Phosphate propanoyltransferase (CD630_26830), Clostridioides difficile

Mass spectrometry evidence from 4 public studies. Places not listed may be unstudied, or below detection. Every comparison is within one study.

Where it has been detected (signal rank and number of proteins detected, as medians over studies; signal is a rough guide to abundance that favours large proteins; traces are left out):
• cultured cells; #75 of 1600 (3 studies, 69 to 92)
• cultured cells (Clostridioides difficile with Agathobacter rectalis); #99 of 1700 (1 study)

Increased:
• spores of Clostridioides difficile 630 vs vegetative cells of Clostridioides difficile 630 grown in culture; spores vs vegetative cells: 2x (n=3)